# Profilin (PFN1), Equus caballus

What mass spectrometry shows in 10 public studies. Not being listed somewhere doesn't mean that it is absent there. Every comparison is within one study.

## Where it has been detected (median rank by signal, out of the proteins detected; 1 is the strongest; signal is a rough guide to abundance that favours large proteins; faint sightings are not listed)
- endometrium | no. 42 of 2000 (1 study)
- yolk sac fluid | no. 74 of 660 (1 study)
- common digital extensor tendon | no. 190 of 3800 (1 study)
- superficial digital flexor tendon | no. 230 of 4600 (1 study)
- deep digital flexor tendon | no. 220 of 3900 (1 study)
- blood serum | no. 38 of 110 (1 study)
- left atrium | no. 240 of 2800 (2 studies, 210 to 280)
- right atrium | no. 290 of 3000 (1 study)
- left ventricle | no. 280 of 2700 (1 study)
- dental pulp | no. 170 of 880 (1 study)
- synovial fluid | no. 100 of 170 (1 study)
- uterine fluid | no. 200 of 360 (1 study)

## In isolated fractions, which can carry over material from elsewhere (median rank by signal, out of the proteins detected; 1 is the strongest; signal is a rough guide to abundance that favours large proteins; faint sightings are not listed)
- co-culture, culture medium | no. 42 of 600 (1 study)
- myofibroblasts, culture medium | no. 73 of 610 (1 study)
- endometrial mesenchymal stem cells, culture medium | no. 52 of 230 (1 study)
- superficial digital flexor tendon, interfascicular matrix | no. 110 of 370 (1 study)